Bnip1 (Vesicle transport protein SEC20) in Mus musculus

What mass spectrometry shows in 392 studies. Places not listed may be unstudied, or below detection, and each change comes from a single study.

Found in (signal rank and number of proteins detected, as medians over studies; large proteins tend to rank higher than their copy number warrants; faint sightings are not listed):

* blood myeloid cells — #570 of 6000 (1 study)
* E0771 cells — #1000 of 6000 (1 study)
* primary neurons — #1400 of 9200 (1 study)
* hepatoma cells — #1600 of 8600 (1 study)
* pancreas — #1600 of 7000 (3 studies, 1300 to 1800)
* tenocytes — #1600 of 6200 (1 study)
* cardiac outflow tract — #1700 of 6200 (1 study)
* intestinal crypts — #1300 of 3800 (2 studies, 930 to 1700)
* intestine — #1900 of 7600 (3 studies, 1600 to 2600)
* Paneth cells (Mus musculus with Salmonella enterica) — #1500 of 4600 (1 study)
* C2C12 myotubes — #1600 of 5300 (2 studies, 1500 to 1800)
* pancreatic islets — #1900 of 7200 (4 studies, 1300 to 2100)
* hepatocytes — #1400 of 3900 (5 studies, 670 to 2100)
* peritoneal macrophages — #1900 of 6800 (1 study)
* Paneth cells — #1600 of 4600 (1 study)
* gonadal adipose tissue — #1900 of 6400 (1 study)
* gastric epithelial cells — #1600 of 4400 (1 study)
* stomach — #2100 of 7700 (3 studies, 2000 to 4300)
* MII oocytes — #1800 of 5200 (2 studies, 1700 to 1800)
* femur — #1900 of 6200 (1 study)
* MH22a cells — #2000 of 6300 (1 study)
* corpus callosum — #1800 of 5100 (2 studies, 1700 to 1900)
* pancreatic cancer organoids — #1800 of 5100 (1 study)
* right ventricle — #1800 of 4900 (3 studies, 1800 to 2000)
* heart left ventricle — #1800 of 5000 (3 studies, 1600 to 2000)
* germinal vesicle oocytes — #1600 of 3800 (2 studies, 330 to 2800)
* cortex — #2100 of 6700 (1 study)
* neural stem cells — #2000 of 6000 (2 studies)
* spinal cord macrophages — #2400 of 8400 (1 study)
* spinal cord stem cell cultures — #2300 of 7700 (1 study)
* left atrium — #1900 of 5300 (2 studies, 1800 to 2000)
* late 1-cell embryo — #1900 of 5200 (2 studies)
* C2C12 cells — #2200 of 7200 (1 study)
* mini-oocytes — #2000 of 6000 (1 study)
* primary hepatocytes — #1900 of 4900 (2 studies, 1000 to 2700)
* immortalized macrophages — #1900 of 4900 (1 study)
* jejunum — #2300 of 7600 (2 studies, 1400 to 3200)
* left ventricle — #1900 of 4900 (4 studies, 1700 to 2300)
* RAW264.7 cells — #2000 of 5300 (3 studies, 1200 to 2600)
* Neuro-2a cells — #2000 of 5200 (4 studies, 1300 to 2700)
* late 2-cell embryo — #2000 of 5200 (2 studies, 1800 to 2100)
* cortical neurons — #2200 of 6500 (4 studies, 1800 to 4000)
* right atrium — #2000 of 5500 (2 studies, 1800 to 2300)
* full-grown oocytes — #1800 of 4200 (1 study)
* T cells — #2400 of 7400 (1 study)
* GT1-7 cells — #1700 of 3700 (1 study)
* lung fibroblasts — #2400 of 7100 (1 study)
* forearm bone — #2300 of 6400 (1 study)
* inhibitory forebrain neurons — #1800 of 3800 (1 study)
* spleen B cells — #2200 of 5900 (2 studies, 2000 to 2500)
* heart — #2000 of 4500 (18 studies, middle half 1600 to 2300)
* small intestine — #2300 of 6000 (2 studies, 2100 to 2500)
* oocytes — #1800 of 3700 (3 studies, 1200 to 1800)
* splenic red pulp macrophages — #2400 of 6400 (1 study)
* hematopoietic progenitor cells — #2400 of 6600 (1 study)
* liver-recruited macrophages — #2000 of 4600 (1 study)
* bone marrow — #2600 of 7600 (2 studies, 2000 to 3300)
* marginal zone B cells — #2100 of 4900 (1 study)
* splenic marginal zone B cells — #2100 of 4900 (1 study)
* neuroblastoma tumor — #2700 of 8200 (2 studies, 2400 to 3100)
* thoracic aorta — #2700 of 7900 (1 study)
* MEF cells — #2200 of 5100 (1 study)
* mast cells — #2500 of 6600 (1 study)
* lung — #2700 of 7900 (7 studies, 2100 to 5000)
* pancreatic epithelial cells — #2200 of 5400 (1 study)
* pelvis — #2400 of 6100 (1 study)
* LLC cells — #2300 of 5500 (1 study)
* small intestine epithelium — #2200 of 4900 (1 study)
* colon epithelial cells — #2600 of 6800 (3 studies, 1500 to 3500)
* prostate — #1800 of 3100 (2 studies, 1600 to 1900)
* cultured microglia — #2700 of 7000 (1 study)
* B16 cells — #2400 of 5600 (1 study)
* activated B cells — #2800 of 7800 (2 studies, 2200 to 3500)
* B cells — #2200 of 4700 (2 studies, 1300 to 3200)
* kidney tubules — #2600 of 6100 (2 studies, 2300 to 2800)
* skeletal muscle — #2100 of 4200 (6 studies, 1900 to 2500)
* liver — #2400 of 5300 (63 studies, middle half 1900 to 2700)
* large intestine — #2800 of 7300 (1 study)
* activated CD4+ T cells — #2300 of 4600 (2 studies, 2200 to 2300)
* subcutaneous adipose tissue — #3100 of 8700 (1 study)
* gastrocnemius muscle — #2300 of 4700 (2 studies, 2000 to 2600)
* blood progenitor cells — #3000 of 8300 (1 study)
* soleus muscle — #2300 of 4900 (4 studies, 960 to 2800)
* forebrain excitatory neurons — #2300 of 4700 (1 study)
* BMA3.1A7 cells — #2500 of 5500 (1 study)
* microglia — #2700 of 6300 (7 studies, 2300 to 3400)
* rectus femoris muscle — #1800 of 2700 (1 study)
* peritoneal exudate cells — #2300 of 4700 (1 study)
* retina — #2700 of 6100 (3 studies, 2100 to 2700)
* spleen — #3100 of 8100 (7 studies, 2100 to 4500)
* embryonic stem cells — #2600 of 5700 (13 studies, middle half 2100 to 3600)
* leukemia stem cells — #2700 of 6100 (2 studies, 2200 to 3100)
* intestinal epithelial cells — #3000 of 7300 (1 study)
* spermatogonia — #2700 of 5900 (2 studies, 2100 to 3200)
* visceral adipose tissue — #3300 of 8700 (1 study)
* ovary — #2900 of 6900 (2 studies, 2100 to 3700)
* round spermatids — #2700 of 6100 (2 studies, 2600 to 2900)
* cardiomyocytes — #2700 of 5800 (2 studies, 1900 to 3400)
* sperm — #2400 of 4600 (2 studies, 1500 to 3200)
* sciatic nerve — #2900 of 7000 (3 studies, 2600 to 4200)
* dorsal root ganglion — #3100 of 7900 (3 studies, 2800 to 3800)
* brown adipose tissue — #2400 of 4700 (7 studies, 730 to 3000)
* gonadal white adipocytes — #3100 of 7600 (1 study)
* primary myoblasts — #2300 of 4100 (1 study)
* subcutaneous white adipose tissue — #2800 of 6100 (3 studies, 2000 to 3500)
* head — #2700 of 5800 (1 study)
* brain endothelial cells — #2500 of 4900 (4 studies, 230 to 3500)
* γδT17 cells — #2800 of 6100 (1 study)
* testis — #3100 of 7200 (5 studies, 2500 to 4000)
* peritoneal mast cells — #2500 of 4700 (1 study)
* cytotoxic T cells — #3000 of 6600 (5 studies, 2500 to 3900)
* submandibular gland — #2300 of 3900 (1 study)
* LM3 cells — #2800 of 5800 (1 study)
* calvarial osteoblasts — #2600 of 4800 (1 study)
* sublingual gland — #2300 of 3900 (1 study)
* macrophages — #2700 of 5500 (2 studies, 2600 to 2900)
* adipose tissue — #3000 of 6500 (1 study)
* CD8+ T cells — #3100 of 6800 (10 studies, middle half 2300 to 3600)
* J774A.1 cells — #2900 of 5900 (1 study)
* quadriceps muscle — #2600 of 4700 (2 studies, 2400 to 2800)
* embryonic cerebral cortex — #3000 of 6200 (2 studies, 2700 to 3200)
* CD4+ T cells — #3200 of 7100 (6 studies, 2800 to 3600)
* colon epithelium (Mus musculus with Citrobacter rodentium) — #3100 of 6300 (1 study)
* Hoxb8 progenitor cells — #2700 of 4800 (1 study)
* pancreatic cancer cells — #3300 of 7100 (1 study)
* embryo head — #3300 of 7400 (1 study)
* epididymal white adipose tissue — #2900 of 5500 (4 studies, 2700 to 3100)
* bone marrow-derived macrophages — #3100 of 6200 (7 studies, 1600 to 4100)
* glomerulus — #3100 of 6100 (3 studies, 2200 to 3600)
* naive CD4+ T cells — #2600 of 4500 (1 study)
* cortical neurons (Mus musculus with West Nile virus) — #2700 of 4800 (1 study)
* thymus — #3500 of 7900 (2 studies, 3100 to 3900)
* brain — #3200 of 6700 (19 studies, middle half 2800 to 3600)
* colon — #3600 of 8200 (4 studies, 2700 to 4400)
* BV-2 cells — #3400 of 7100 (2 studies, 2600 to 4100)
* pericytes — #2800 of 5000 (1 study)
* preosteoclasts — #3000 of 5600 (1 study)
* diaphragm — #3200 of 6100 (1 study)
* embryonic fibroblasts — #3400 of 6900 (12 studies, middle half 2600 to 4200)
* hippocampus — #3300 of 6600 (12 studies, middle half 2900 to 3500)
* kidney — #3300 of 6700 (10 studies, middle half 1900 to 4200)
* NIH-3T3 cells — #3000 of 5300 (6 studies, 2300 to 3900)
* hippocampal neurons — #3500 of 7300 (2 studies, 3400 to 3500)
* immortalized bone marrow-derived macrophages — #3200 of 6300 (1 study)
* Hepa 1-6 cells — #3200 of 6100 (2 studies, 2200 to 4300)
* embryo — #3000 of 5400 (2 studies, 2800 to 3300)
* cerebral cortex — #3400 of 6800 (5 studies, 2000 to 4400)
* cultured hippocampal neurons — #2800 of 4400 (1 study)
* intestinal organoids — #3000 of 5300 (2 studies, 3000 to 3100)
* lymph node T cells — #3500 of 7000 (1 study)
* cerebellum — #3400 of 6500 (4 studies, 2800 to 3600)
* kidney glomerulus — #4000 of 8800 (1 study)
* liver sinusoidal endothelial cells — #3400 of 6500 (1 study)
* colon (Mus musculus with Citrobacter rodentium) — #2900 of 4700 (1 study)
* pluripotent stem cells — #3600 of 7000 (1 study)
* Ba/F3 cells — #3200 of 5300 (2 studies, 3100 to 3200)
* forebrain — #3800 of 7600 (1 study)
* spermatocytes — #3700 of 7000 (1 study)
* neocortex — #3100 of 5100 (1 study)
* bEnd.3 cells — #3200 of 5300 (2 studies)
* T-cell blasts — #2800 of 4100 (1 study)
* paw skin — #3700 of 6900 (2 studies, 3100 to 4200)
* Th2 cells — #3700 of 7200 (2 studies, 3500 to 3900)
* hypothalamus — #3600 of 6700 (4 studies, 2900 to 4600)
* bone marrow inflammatory monocytes — #3600 of 6700 (1 study)
* MutuDC cells — #3500 of 6400 (1 study)
* glomeruli — #4400 of 9700 (1 study)
* thalamus — #4200 of 8800 (1 study)
* MIN6 cells — #3300 of 5600 (2 studies, 2000 to 4700)
* aorta — #3100 of 4800 (1 study)
* astrocytes — #3600 of 6200 (1 study)
* somites — #4000 of 7500 (1 study)
* posterior presomitic mesoderm — #3900 of 7400 (1 study)
* IMG microglial cells — #4000 of 7700 (2 studies, 3600 to 4500)
* fibroblasts — #4100 of 7900 (1 study)
* B16-F10 cells — #4000 of 7400 (1 study)
* midbrain — #3300 of 5100 (1 study)
* gastruloids — #3500 of 5500 (1 study)
* retinal progenitor cells — #3300 of 4700 (1 study)
* mIMCD3 cells — #3500 of 5400 (1 study)
* prefrontal cortex — #3800 of 6300 (2 studies, 3700 to 3900)
* lung tumor — #3600 of 5500 (1 study)
* AML cells — #3700 of 5600 (1 study)
* striatum — #4100 of 7200 (4 studies, 3400 to 4800)
* anterior presomitic mesoderm — #4300 of 7500 (1 study)
* ML-1 cells — #4200 of 7000 (1 study)
* cancer-associated fibroblasts — #3700 of 5500 (1 study)
* spinal cord neural stem cells — #3700 of 5400 (1 study)
* podocytes — #4400 of 7400 (1 study)
* NSC-34 cells — #4100 of 6300 (1 study)
* N9 microglia — #4100 of 6300 (1 study)
* cortical astrocytes — #4500 of 6500 (1 study)

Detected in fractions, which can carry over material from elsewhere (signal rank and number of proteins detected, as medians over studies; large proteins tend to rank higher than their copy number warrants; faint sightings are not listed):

* mesothelial cells, membranes — #1000 of 6000 (1 study)
* stem cells, chromatin — #930 of 4300 (1 study)
* small intestinal epithelial cells, membranes — #1300 of 6400 (1 study)
* bone marrow, membranes — #1700 of 8500 (1 study)
* cerebral cortex, synaptosomes — #1800 of 8100 (1 study)
* hippocampus, synaptosomes — #1800 of 8100 (1 study)
* C2C12 cells, cytoplasm — #1900 of 6900 (1 study)
* brain microvessels, microvascular fragments — #2500 of 9100 (1 study)

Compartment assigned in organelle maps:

* endoplasmic reticulum and golgi apparatus — E14TG2a cells
* endoplasmic reticulum — cortical neurons

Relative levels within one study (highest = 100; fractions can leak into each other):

* dorsal root ganglion 100, dorsal spinal cord 97, paw skin 47, sciatic nerve 47
* fractions of neural stem cells: nucleus 100, whole 90, cytosol 33
* fractions of 4T1 cells: motile vesicles 100, 2800 g pellet 94, large extracellular vesicles 45, blebbisomes 25, down to small extracellular vesicles 8

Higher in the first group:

* mouse embryonic fibroblasts and early iPSC colonies during reprogramming with Yamanaka factors; CYLD-deficient vs wild-type, day 4 of reprogramming: 1.5x (n=3)
* mouse embryonic stem cells (E14TG2a) differentiated towards epiblast-like cells; 24 h of epiblast-like cell induction vs untreated: 1.7x (n=4)
* mouse embryonic stem cells (E14TG2a) differentiated towards epiblast-like cells; 48 h of epiblast-like cell induction vs untreated: 2.1x (n=4)
* mouse embryonic stem cells (E14TG2a) differentiated towards epiblast-like cells; 72 h of epiblast-like cell induction vs untreated: 2.3x (n=4)
* mouse embryonic stem cell-derived gastruloids; 96 h vs 0 h: 1.8x (n=3)
* hearts of mice; Rbm20-R636Q homozygous (DCM) vs wild type, both given PBS: 1.3x (n=4)
* mitochondria isolated from liver of adult C3H/HeJ mice; DEN-induced tumor vs saline-treated liver: 3.1x (n=8)
* mitochondria isolated from liver of adult C3H/HeJ mice; DEN-induced tumor vs nontumor tissue of DEN-treated mice: 2.2x (n=9)
* cytoplasmic fraction of livers from 3-month-old C57BL/6 mice; hepatocyte-specific Atg7 knockout vs control: 1.7x
* cytoplasmic fraction of livers from 3-month-old C57BL/6 mice; hepatocyte Atg7 knockout with p62 S351A vs control: 1.7x
* primary myoblasts isolated from mouse gastrocnemius muscle and expanded in culture; ERK inhibitor (24 h) vs DMSO: 1.7x (n=3)
* sorted male germ cells from mouse testis; early pachytene vs zygotene spermatocytes: 1.5x (n=3)

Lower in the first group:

* medium conditioned for 24 h by gonadal white adipose tissue adipocytes from high-fat-diet-fed mice; medium from Atg7 knockout adipocytes vs medium from wild type adipocytes, both on high-fat diet: 1.7x (n=4)
* heart tissue of mice; heterozygous Chchd10 mutant knock-in vs wild type: 1.4x (n=4)
* liver of BALB/c nude mice; SEKI melanoma xenograft cachexia vs tumour-free controls, females: 1.3x (n=2)
* oocytes isolated from mouse ovaries; postnatal day 5 vs day 2: 1.6x (n=6)
* testes of adult mice; Mov10l1 conditional knockout vs littermate control: 1.6x (n=5)

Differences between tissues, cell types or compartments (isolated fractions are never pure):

* extracellular vesicles from mouse 4T1 breast cancer cells; MoVes vs small EVs: 13x higher (n=3)
* extracellular vesicles from mouse 4T1 breast cancer cells; MoVes vs large EVs: 2x higher (n=3)
* Mus musculus nuclear extract; kidney vs liver, ZT4: 2.4x lower (n=3)
* Mus musculus nuclear extract; kidney vs liver, ZT7: 2x lower (n=3)
* Mus musculus nuclear extract; kidney vs liver, ZT10: 2.2x lower (n=3)
* Mus musculus; liver vs brain: 1.6x higher (n=2)
* Mus musculus nuclear extract; lung vs liver, ZT7: 1.7x lower (n=3)
* mouse neural stem cells; nucleus vs cytosol: 3x higher (n=4)
* Mus musculus; pDC vs cDC1: 1.6x higher (n=4)
* Mus musculus; pDC vs cDC2: 1.5x higher (n=4)